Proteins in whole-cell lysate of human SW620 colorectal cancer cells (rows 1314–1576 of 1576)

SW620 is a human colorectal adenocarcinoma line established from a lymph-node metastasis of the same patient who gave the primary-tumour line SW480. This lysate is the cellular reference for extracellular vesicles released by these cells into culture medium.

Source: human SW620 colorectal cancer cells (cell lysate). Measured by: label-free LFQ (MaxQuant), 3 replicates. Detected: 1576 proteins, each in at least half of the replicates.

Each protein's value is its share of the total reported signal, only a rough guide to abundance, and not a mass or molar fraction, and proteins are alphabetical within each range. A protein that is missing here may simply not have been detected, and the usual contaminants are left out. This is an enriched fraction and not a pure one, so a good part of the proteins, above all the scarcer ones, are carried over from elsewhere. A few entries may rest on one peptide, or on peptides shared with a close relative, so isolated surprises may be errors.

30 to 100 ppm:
ACADM [B7Z9I1]; AP1B1 (AP-1 complex subunit beta-1) [Q10567]: usual location: Golgi and cytoplasmic vesicle; CAMK2D (Calcium/calmodulin-dependent protein kinase (CaM kinase) II delta, isoform CRA_e (Calcium/calmodulin-dependent protein kinase type II subunit delta)) [D6R938]; CLTA (Clathrin light chain A) [P09496]: usual location: cytoplasmic vesicle membrane and membrane; EXOC2 (Exocyst complex component 2) [Q96KP1]: usual location: midbody and midbody ring; GFM1 (Elongation factor G, mitochondrial) [Q96RP9]: usual location: mitochondrion; GNAS (Guanine nucleotide-binding protein G(s) subunit alpha isoforms XLas) [Q5JWF2]: usual location: cell membrane and apical cell membrane; H1-4 (Histone H1.4) [P10412]: usual location: nucleus and chromosome; HCCS (Holocytochrome c-type synthase) [P53701]: usual location: mitochondrion and membrane; KPNA4 (Importin subunit alpha-3) [O00629]: usual location: cytoplasm and nucleus; MRPS17 (28S ribosomal protein S17, mitochondrial) [E9PE17]; PKP2 (Plakophilin-2) [Q99959]: usual location: nucleus and cell junction; PRIM2 (DNA primase large subunit) [P49643]; PTRH2 (Peptidyl-tRNA hydrolase 2, mitochondrial) [J3KQ48]; RRP12 (RRP12-like protein) [Q5JTH9]: usual location: nucleus and nucleolus; STAT1 (Signal transducer and activator of transcription 1-alpha/beta) [P42224]: usual location: cytoplasm and nucleus; TNPO3 (Transportin-3) [Q9Y5L0]: usual location: nucleus and cytoplasm; ZFR (Zinc finger RNA-binding protein) [Q96KR1]: usual location: nucleus and cytoplasm.

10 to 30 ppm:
AAGAB (Alpha- and gamma-adaptin-binding protein p34) [Q6PD74]: usual location: cytoplasm and cytosol; ACOX1 (Peroxisomal acyl-coenzyme A oxidase 1) [Q15067]: usual location: peroxisome; ADAR (Double-stranded RNA-specific adenosine deaminase) [H0YCK3]; ADD1 (Alpha-adducin) [H0Y9H2]; ADI1 (Acireductone dioxygenase) [Q9BV57]: usual location: cytoplasm and nucleus; ADSS2 (Adenylosuccinate synthetase isozyme 2) [P30520]: usual location: cytoplasm and mitochondrion; AK3 (GTP:AMP phosphotransferase AK3, mitochondrial) [Q9UIJ7]: usual location: mitochondrion; AK6 (Adenylate kinase isoenzyme 6) [A0A087WY94]; ALDH1A3 (Retinaldehyde dehydrogenase 3) [P47895]: usual location: cytoplasm; ANLN (Anillin) [Q9NQW6]: usual location: nucleus and cytoplasm; AP3B1 (AP-3 complex subunit beta-1) [O00203]: usual location: cytoplasmic vesicle and clathrin-coated vesicle membrane; AP3M1 (AP-3 complex subunit mu-1) [Q9Y2T2]: usual location: Golgi and cytoplasmic vesicle membrane; ARFGAP2 (ADP-ribosylation factor GTPase-activating protein 2) [E9PQP3]; ARHGEF2 (Rho guanine nucleotide exchange factor 2) [V9GYM8]; ARL8B (ADP-ribosylation factor-like protein 8B) [Q9NVJ2]: usual location: late endosome membrane and lysosome; ARPC1A (Actin-related protein 2/3 complex subunit 1A) [Q92747]: usual location: cytoplasm and cytoskeleton; ASS1 (Argininosuccinate synthase) [P00966]: usual location: cytoplasm and cytosol; ATP1B1 (Sodium/potassium-transporting ATPase subunit beta-1) [P05026]: usual location: cell membrane and apical cell membrane; ATP5MK (ATP synthase F(0) complex subunit k, mitochondrial) [Q96IX5]: usual location: mitochondrion; ATP6V0D1 (V-type proton ATPase subunit) [F5GYQ1]; ATP6V1D (V-type proton ATPase subunit D) [G3V2S6]; ATP6V1E1 (V-type proton ATPase subunit E 1) [P36543]: usual location: apical cell membrane and cytoplasmic vesicle; B2M (Beta-2-microglobulin) [P61769]: usual location: secreted and cell surface; BAZ1B (Tyrosine-protein kinase BAZ1B) [Q9UIG0]: usual location: nucleus; BRI3BP (BRI3-binding protein) [Q8WY22]: usual location: mitochondrion; CAB39L (Calcium-binding protein 39-like) [Q9H9S4]; CALD1 (Caldesmon) [E9PGZ1]; CALU (Calumenin) [O43852]: usual location: endoplasmic reticulum and Golgi; CARM1 (Histone-arginine methyltransferase CARM1) [Q86X55]: usual location: nucleus and cytoplasm; CARS2 (Probable cysteine--tRNA ligase, mitochondrial) [Q9HA77]: usual location: mitochondrion.
CCAR1 (Cell division cycle and apoptosis regulator protein 1) [Q8IX12]: usual location: cytoplasm and perinuclear region; CD46 (Membrane cofactor protein) [P15529]: usual location: cytoplasmic vesicle and secretory vesicle; CDC73 (Parafibromin) [Q6P1J9]: usual location: nucleus; CENPV (Centromere protein V) [Q7Z7K6]: usual location: chromosome and centromere; CHID1 (Chitinase domain-containing protein 1) [Q9BWS9]: usual location: secreted and lysosome; CHP1 (Calcineurin B homologous protein 1) [Q99653]: usual location: nucleus and cytoplasm; CKS1B (Cyclin-dependent kinases regulatory subunit) [Q5T179]; CLPX (ATP-dependent clpX-like chaperone, mitochondrial) [O76031]: usual location: mitochondrion; CNOT9 (CCR4-NOT transcription complex subunit 9) [Q92600]: usual location: nucleus and cytoplasm; COPS2 (COP9 signalosome complex subunit 2) [P61201]: usual location: cytoplasm and nucleus; CPOX (Oxygen-dependent coproporphyrinogen-III oxidase, mitochondrial) [P36551]: usual location: mitochondrion; CRABP2 (Cellular retinoic acid-binding protein 2) [P29373]: usual location: cytoplasm and endoplasmic reticulum; CREG1 (Protein CREG1) [O75629]: usual location: secreted; CSTF1 (Cleavage stimulation factor subunit 1) [Q05048]: usual location: nucleus; CTBP1 (C-terminal-binding protein 1) [Q13363]: usual location: cytoplasm and nucleus; CTNNA2 (Catenin alpha-2) [P26232]: usual location: cell membrane and cytoplasm; CTNNBL1 (Beta-catenin-like protein 1) [Q8WYA6]: usual location: nucleus and cytoplasm; DAD1 (Dolichyl-diphosphooligosaccharide--protein glycosyltransferase subunit DAD1 (Oligosaccharyl transferase subunit DAD1)) [F5GXX5]; DCPS (m7GpppX diphosphatase) [Q96C86]: usual location: cytoplasm and nucleus; DCTN2 (Dynactin subunit 2) [Q13561]: usual location: cytoplasm and cytoskeleton; DDX47 (Probable ATP-dependent RNA helicase DDX47) [Q9H0S4]: usual location: nucleus and nucleolus; DERA (Deoxyribose-phosphate aldolase) [E9PPM8]; DHODH (Dihydroorotate dehydrogenase (quinone), mitochondrial) [Q02127]: usual location: mitochondrion; DHX30 (Putative ATP-dependent RNA helicase DHX30) [H7BXY3]; DNAJB11 (DnaJ homolog subfamily B member 11) [Q9UBS4]: usual location: endoplasmic reticulum; DNAJC5 (DnaJ homolog subfamily C member 5) [Q9H3Z4]: usual location: cytoplasm and cytosol; DOCK6 (Dedicator of cytokinesis protein 6) [Q96HP0]: usual location: cytoplasm and perinuclear region; DOCK7 (Dedicator of cytokinesis protein 7) [Q96N67]: usual location: cell projection and axon; DOP1B (Protein DOP1B) [Q9Y3R5]: usual location: early endosome membrane and Golgi; DRG2 (Developmentally-regulated GTP-binding protein 2) [A8MZF9].
DYNC1LI1 (Cytoplasmic dynein 1 light intermediate chain 1) [Q9Y6G9]: usual location: cytoplasm and chromosome; DYNLRB1 (Dynein light chain roadblock-type 1) [Q9NP97]: usual location: cytoplasm and cytoskeleton; EBNA1BP2 (EBNA1 binding protein 2, isoform CRA_d (Probable rRNA-processing protein EBP2)) [H7C2Q8]; ECT2 (Protein ECT2) [Q9H8V3]: usual location: nucleus and cytoplasm; EEA1 (Early endosome antigen 1) [Q15075]: usual location: cytoplasm and early endosome membrane; EIF2AK2 (Interferon-induced, double-stranded RNA-activated protein kinase) [P19525]: usual location: cytoplasm and nucleus; EIF2B2 (Translation initiation factor eIF2B subunit beta) [P49770]: usual location: cytoplasm and cytosol; EMC3 (ER membrane protein complex subunit 3) [Q9P0I2]: usual location: endoplasmic reticulum; EXOSC10 (Exosome complex component 10) [Q01780]: usual location: cytoplasm and nucleus; EXOSC7 (Exosome complex component RRP42) [Q15024]: usual location: nucleus and nucleolus; FAHD1 (Oxaloacetate tautomerase FAHD1, mitochondrial) [Q6P587]: usual location: mitochondrion and cytoplasm; FAM98B (Protein FAM98B) [Q52LJ0]: usual location: nucleus and cytoplasm; GBE1 (1,4-alpha-glucan-branching enzyme) [Q04446]; GIPC1 (PDZ domain-containing protein GIPC1) [O14908]: usual location: cytoplasm and membrane; GRK2 (Beta-adrenergic receptor kinase 1) [P25098]: usual location: cytoplasm and cell membrane; GTF2F2 (General transcription factor IIF subunit 2) [P13984]: usual location: nucleus; H3C15 (Histone H3.2) [Q71DI3]: usual location: nucleus and chromosome; HDHD5 (Haloacid dehalogenase-like hydrolase domain-containing 5) [Q9BXW7]; HEBP1 (Heme-binding protein 1) [F5GWX2]; HINT2 (Adenosine 5'-monophosphoramidase HINT2) [Q9BX68]: usual location: mitochondrion; HK1 (Hexokinase-1) [P19367]: usual location: mitochondrion and cytoplasm; HMGN2 (Non-histone chromosomal protein HMG-17) [P05204]: usual location: nucleus and cytoplasm; HMGN5 (High mobility group nucleosome-binding domain-containing protein 5) [Q5JSL0]; HMOX2 (Heme oxygenase 2) [I3L159]; IFT25 (Intraflagellar transport protein 25 homolog) [Q9Y547]: usual location: cell projection and cilium; IGF2BP2 (Insulin-like growth factor 2 mRNA-binding protein 2) [F8W930]; JPT2 (Jupiter microtubule-associated homolog 2) [H3BMT0]; KIF4A (Chromosome-associated kinesin KIF4A) [O95239]: usual location: nucleus and cytoplasm; KRR1 (KRR1 small subunit processome component homolog) [Q13601]: usual location: nucleus and nucleolus; LACTB2 (Endoribonuclease LACTB2) [Q53H82]: usual location: mitochondrion.
LAMTOR1 (Ragulator complex protein LAMTOR1) [Q6IAA8]: usual location: lysosome and late endosome membrane; LANCL1 (LanC-like protein 1) [E9PHS0]; LCK (Tyrosine-protein kinase Lck) [P06239]: usual location: cell membrane and cytoplasm; LIMS4 (LIM and senescent cell antigen-like-containing domain protein) [A0A0J9YXC7]; LSM1 (U6 snRNA-associated Sm-like protein LSm1) [O15116]: usual location: cytoplasm and p-body; MAP1LC3B (Microtubule-associated protein 1 light chain 3 beta, isoform CRA_f (Microtubule-associated proteins 1A/1B light chain 3B)) [H3BTL1]; MAP2K2 (Dual specificity mitogen-activated protein kinase kinase 2) [P36507]: usual location: cytoplasm and membrane; MBD3 (Methyl-CpG binding domain protein 3, isoform CRA_b (Methyl-CpG-binding domain protein 3)) [K7EIE8]; MESD (LRP chaperone MESD) [Q14696]: usual location: endoplasmic reticulum; MICAL3 ([F-actin]-monooxygenase MICAL3) [Q7RTP6]: usual location: cytoplasm and cell cortex; MISP (Mitotic interactor and substrate of PLK1) [Q8IVT2]: usual location: cell junction and focal adhesion; MPST (3-mercaptopyruvate sulfurtransferase) [B1AH49]; MRPL13 (Large ribosomal subunit protein uL13m) [Q9BYD1]: usual location: mitochondrion; MRPL20 (Large ribosomal subunit protein bL20m) [Q9BYC9]: usual location: mitochondrion; MRPL21 (Large ribosomal subunit protein bL21m) [Q7Z2W9]: usual location: mitochondrion; MRPL38 (Large ribosomal subunit protein mL38) [Q96DV4]: usual location: mitochondrion; MRPL4 (39S ribosomal protein L4, mitochondrial) [K7EKI4]; MRPL44 (Large ribosomal subunit protein mL44) [Q9H9J2]: usual location: mitochondrion; MRPL45 (Large ribosomal subunit protein mL45) [Q9BRJ2]: usual location: mitochondrion; MRPL49 (Large ribosomal subunit protein mL49) [Q13405]: usual location: mitochondrion; MRPS25 (28S ribosomal protein S25, mitochondrial) [E7EPW2]; MRPS27 (Small ribosomal subunit protein mS27) [Q92552]: usual location: cytoplasm and mitochondrion; MTA1 (Metastasis-associated protein MTA1) [E7ESY4]; MTDH (Protein LYRIC) [Q86UE4]: usual location: endoplasmic reticulum and nucleus; MTX2 (Metaxin-2) [C9JNK6]; MYADM (Myeloid-associated differentiation marker) [Q96S97]: usual location: membrane; NAPG (Gamma-soluble NSF attachment protein) [Q99747]: usual location: membrane and Golgi; NCBP1 (Nuclear cap-binding protein subunit 1) [Q09161]: usual location: nucleus and cytoplasm; NDUFA12 (NADH dehydrogenase [ubiquinone] 1 alpha subcomplex subunit 12) [Q9UI09]: usual location: mitochondrion; NDUFS8 (NADH dehydrogenase [ubiquinone] iron-sulfur protein 8, mitochondrial) [E9PKH6].
NIF3L1 (NIF3-like protein 1) [E7EXA3]; NOC2L (Nucleolar complex protein 2 homolog) [Q9Y3T9]: usual location: nucleus and nucleoplasm; NSDHL (Sterol-4-alpha-carboxylate 3-dehydrogenase, decarboxylating) [C9JDR0]; NSF (Vesicle-fusing ATPase) [I3L0N3]; NSUN5 (28S rRNA (cytosine-C(5))-methyltransferase) [Q96P11]: usual location: nucleus and nucleolus; NT5C3A (5'-nucleotidase (EC 3.1.3.5)) [X6RM59]; NUP107 (Nuclear pore complex protein Nup107) [P57740]: usual location: nucleus and nuclear pore complex; NUP214 (Nuclear pore complex protein Nup214) [P35658]: usual location: nucleus and nuclear pore complex; NUP62 (Nuclear pore glycoprotein p62) [M0QXN5]; NXF1 (Nuclear RNA export factor 1) [Q9UBU9]: usual location: nucleus and nucleoplasm; OCIAD1 (OCIA domain-containing protein 1) [Q9NX40]: usual location: endosome; OGDH (2-oxoglutarate dehydrogenase, mitochondrial) [A0A0D9SFS3]; PACSIN2 (Protein kinase C and casein kinase substrate in neurons protein 2) [Q9UNF0]: usual location: cytoplasm and cytoskeleton; PAK1 (Serine/threonine-protein kinase PAK 1) [Q13153]: usual location: cytoplasm and cell junction; PALS2 (Protein PALS2) [Q9NZW5]: usual location: membrane; PARVA (Alpha-parvin (Parvin, alpha, isoform CRA_c)) [J3KNQ4]; PFDN6 (Prefoldin subunit 6) [O15212]; PHF6 (PHD finger protein 6 (PHD finger protein 6, isoform CRA_d)) [Q5JRC6]; PHPT1 (14 kDa phosphohistidine phosphatase) [Q9NRX4]: usual location: cytoplasm; PIN4 (Peptidyl-prolyl cis-trans isomerase NIMA-interacting 4) [Q9Y237]: usual location: nucleus and nucleolus; PIR (Pirin) [O00625]: usual location: nucleus and cytoplasm; PLK1 (Serine/threonine-protein kinase PLK1) [P53350]: usual location: nucleus and chromosome; PLRG1 (Pleiotropic regulator 1) [D6RA26]; POLA2 (DNA polymerase alpha subunit B) [Q14181]: usual location: nucleus; POLD2 (DNA polymerase delta subunit 2) [F8W8R3]; POLDIP3 (Polymerase delta-interacting protein 3) [F6VRR5]; POLE4 (DNA polymerase epsilon subunit 4) [Q9NR33]: usual location: nucleus; POLR1C (DNA-directed RNA polymerases I and III subunit RPAC1) [O15160]: usual location: nucleus and nucleolus; POLR2C (DNA-directed RNA polymerase II subunit RPB3) [P19387]: usual location: nucleus; POMP (Proteasome maturation protein) [Q9Y244]: usual location: cytoplasm and cytosol.
PPP1R2B (Protein phosphatase inhibitor 2 family member B) [Q6NXS1]; PPP2R5C (Serine/threonine-protein phosphatase 2A 56 kDa regulatory subunit gamma isoform) [H0YJ75]; PPP4C (Serine/threonine-protein phosphatase 4 catalytic subunit) [P60510]: usual location: cytoplasm and nucleus; PPT1 (Palmitoyl-protein thioesterase 1) [E9PMG2]; PRKAR2A (cAMP-dependent protein kinase type II-alpha regulatory subunit) [P13861]: usual location: cytoplasm and cell membrane; PRPS1 (Ribose-phosphate pyrophosphokinase 1) [P60891]; PRPSAP2 (Phosphoribosyl pyrophosphate synthase-associated protein 2) [O60256]; PRRC2C (Protein PRRC2C) [E7EPN9]; PTP4A2 (Protein tyrosine phosphatase type IVA 2) [Q12974]: usual location: cell membrane and early endosome; PTPN1 (Tyrosine-protein phosphatase non-receptor type (EC 3.1.3.48)) [B4DSN5]; RAB22A (Ras-related protein Rab-22A) [Q9UL26]: usual location: endosome membrane and cell membrane; RNASEH2B (Ribonuclease H2 subunit B) [Q5TBB1]: usual location: nucleus; RNASEH2C (Ribonuclease H2 subunit C) [H0YEF3]; RO60 (RNA-binding protein RO60) [P10155]: usual location: cytoplasm; RP2 (Protein XRP2) [O75695]: usual location: cell membrane and cell projection; RPAP3 (RNA polymerase II-associated protein 3) [Q9H6T3]; RPF2 (Ribosome production factor 2 homolog) [Q9H7B2]: usual location: nucleus and nucleolus; RPP30 (Ribonuclease P protein subunit p30) [Q5VU11]; RRAS2 (Ras-related protein R-Ras2) [P62070]: usual location: cell membrane and Golgi; RSU1 (Ras suppressor protein 1) [Q15404]; S100A16 (Protein S100-A16) [Q96FQ6]: usual location: nucleus and nucleolus; SAMM50 (Sorting and assembly machinery component 50 homolog) [Q9Y512]: usual location: mitochondrion and cytoplasm; SART1 (U4/U6.U5 tri-snRNP-associated protein 1) [O43290]: usual location: nucleus; SCP2 (Non-specific lipid-transfer protein) [H0YF61]; SCRIB (Protein scribble homolog) [Q14160]: usual location: cell membrane and cell junction; SCRN1 (Secernin-1) [Q12765]: usual location: cytoplasm; SEC61B (Protein transport protein Sec61 subunit beta) [P60468]: usual location: endoplasmic reticulum; SEPHS1 (Selenide, water dikinase 1) [P49903]: usual location: cell membrane and nucleus; SF3B4 (Splicing factor 3B subunit 4) [Q15427]: usual location: nucleus; SF3B5 (Splicing factor 3B subunit 5) [Q9BWJ5]: usual location: nucleus.
SLC12A7 (Solute carrier family 12 member 7) [Q9Y666]: usual location: cell membrane; SLC25A1 (Tricarboxylate transport protein, mitochondrial) [P53007]: usual location: mitochondrion; SLC25A22 (Mitochondrial glutamate carrier 1) [E9PJH7]; SLC25A4 (ADP/ATP translocase 1) [P12235]: usual location: mitochondrion and membrane; SLC29A1 (Equilibrative nucleoside transporter 1) [Q99808]: usual location: basolateral cell membrane and apical cell membrane; SLC38A2 (Sodium-coupled neutral amino acid symporter 2) [Q96QD8]: usual location: cell membrane; SLTM (SAFB-like transcription modulator) [H0YLW7]; SNX2 (Sorting nexin-2) [O60749]: usual location: early endosome membrane and cell projection; SNX9 (Sorting nexin-9) [Q9Y5X1]: usual location: cytoplasmic vesicle membrane and cell membrane; STK10 (Serine/threonine-protein kinase 10) [O94804]: usual location: cell membrane; STK4 (Serine/threonine-protein kinase 4) [Q13043]: usual location: cytoplasm and nucleus; STRA6 (Stimulated by retinoic acid gene 6 protein homolog) [J3KQI6]; STX16 (Syntaxin-16) [F8W9Z6]; STX3 (Syntaxin-3) [A0A0C4DGE4]; STX7 (Syntaxin-7) [O15400]: usual location: early endosome membrane; SUMF2 (Sulfatase-modifying factor 2) [C9JL30]; SUPT6H (Transcription elongation factor SPT6) [Q7KZ85]: usual location: nucleus; TBCB (Tubulin-folding cofactor B) [Q99426]: usual location: cytoplasm and cytoskeleton; TFB1M (Dimethyladenosine transferase 1, mitochondrial) [Q8WVM0]: usual location: mitochondrion; TMED2 (Transmembrane emp24 domain-containing protein 2) [E7EQ72]; TMEM70 (Transmembrane protein 70, mitochondrial) [Q9BUB7]: usual location: mitochondrion; TNKS1BP1 (182 kDa tankyrase-1-binding protein) [Q9C0C2]: usual location: nucleus and cytoplasm; TOR1AIP1 (Torsin-1A-interacting protein 1) [Q5JTV8]: usual location: nucleus; TPD52 (Tumor protein D52) [P55327]; TRMT10C (tRNA methyltransferase 10 homolog C) [Q7L0Y3]: usual location: mitochondrion; TRMT61A (tRNA (adenine(58)-N(1))-methyltransferase catalytic subunit TRMT61A) [Q96FX7]: usual location: nucleus; TSTA3 (GDP-L-fucose synthase) [E9PLH9]; TWF1 (Twinfilin-1) [Q12792]: usual location: cytoplasm and cytoskeleton; TXLNA (Alpha-taxilin) [P40222]; TXNDC9 (Thioredoxin domain-containing protein 9) [O14530]: usual location: cytoplasm and nucleus.
UBAP2 (Ubiquitin-associated protein 2) [Q5T6F2]: usual location: nucleus and chromosome; UBE2V2 (Ubiquitin-conjugating enzyme E2 variant 2) [Q15819]; UBR4 (E3 ubiquitin-protein ligase UBR4) [Q5T4S7]: usual location: cytoplasm and cytoskeleton; UCK2 (Uridine-cytidine kinase 2) [Q9BZX2]; UGGT1 (UDP-glucose:glycoprotein glucosyltransferase 1) [Q9NYU2]: usual location: endoplasmic reticulum; UMPS (Uridine 5'-monophosphate synthase) [P11172]; UQCRFS1 (Cytochrome b-c1 complex subunit Rieske, mitochondrial) [P47985]: usual location: mitochondrion; UTP14A (U3 small nucleolar RNA-associated protein 14 homolog A) [Q9BVJ6]: usual location: nucleus and nucleolus; UTP15 (U3 small nucleolar RNA-associated protein 15 homolog) [Q8TED0]: usual location: nucleus and nucleolus; UTP18 (U3 small nucleolar RNA-associated protein 18 homolog) [Q9Y5J1]: usual location: nucleus and nucleolus; VPS25 (Vacuolar protein-sorting-associated protein 25) [Q9BRG1]: usual location: cytoplasm and endosome membrane; VPS28 (Vacuolar protein sorting-associated protein 28 homolog) [Q9UK41]: usual location: cell membrane and late endosome membrane; WASF2 (Actin-binding protein WASF2) [Q9Y6W5]: usual location: cytoplasm and cytoskeleton; WDR3 (WD repeat-containing protein 3) [Q9UNX4]: usual location: nucleus and nucleolus; WDR36 (WD repeat-containing protein 36) [Q8NI36]: usual location: nucleus and nucleolus; WDR82 (WD repeat-containing protein 82) [Q6UXN9]: usual location: nucleus and chromosome; YTHDF2 (YTH domain-containing family protein 2) [Q9Y5A9]: usual location: cytoplasm and cytosol; ZPR1 (Zinc finger protein ZPR1) [H7C0E5].

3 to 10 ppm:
AIDA (Axin interactor, dorsalization-associated protein) [Q96BJ3]; ANKFY1 (Rabankyrin-5) [Q9P2R3]: usual location: cytoplasm and endosome membrane; APOBEC3B (DNA dC->dU-editing enzyme APOBEC-3B) [B0QYD3]; BYSL (Bystin) [H7BY94]; CHMP1A (Charged multivesicular body protein 1a) [F8VUA2]; CMIP (C-Maf-inducing protein) [Q8IY22]: usual location: nucleus and cytoplasm; EXOC7 (Exocyst complex component 7) [Q9UPT5]: usual location: cytoplasm and cytosol; FYN (Tyrosine-protein kinase Fyn) [P06241]: usual location: cytoplasm and nucleus; GCHFR (GTP cyclohydrolase 1 feedback regulatory protein) [P30047]: usual location: nucleus and cytoplasm; GPKOW (G-patch domain and KOW motifs-containing protein) [Q92917]: usual location: nucleus; LLGL2 (Lethal(2) giant larvae protein homolog 2) [J3QRV5]; MYO6 (Unconventional myosin-VI) [A0A0A0MRM8]; NDUFS6 (NADH dehydrogenase [ubiquinone] iron-sulfur protein 6, mitochondrial) [O75380]: usual location: mitochondrion; PLCB3 (1-phosphatidylinositol 4,5-bisphosphate phosphodiesterase beta-3) [Q01970]: usual location: cytoplasm and membrane; RIF1 (Telomere-associated protein RIF1) [H7BZN3].
RNPEP (Aminopeptidase B) [Q9H4A4]: usual location: secreted; ZW10 (Centromere/kinetochore protein zw10 homolog) [O43264]: usual location: cytoplasm and endoplasmic reticulum.